== MSMEG_3155 – Band 7 protein in Mycolicibacterium smegmatis ==

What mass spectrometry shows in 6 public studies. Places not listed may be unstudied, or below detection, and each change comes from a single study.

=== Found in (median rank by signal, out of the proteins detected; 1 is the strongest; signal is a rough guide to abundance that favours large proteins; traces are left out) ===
• cultured cells [#940 of 3200 (6 studies, 110 to 1600)]

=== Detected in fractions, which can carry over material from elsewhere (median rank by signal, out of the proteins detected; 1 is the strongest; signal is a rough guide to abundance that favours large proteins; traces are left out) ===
• cultured cells, ribosomes [#220 of 3100 (1 study)]

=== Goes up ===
• heat shock 45 °C for 3 h vs 37 °C, wild type, in Mycolicibacterium smegmatis MC2 155 cultures grown in 7H9 medium: 1.6× (n=3)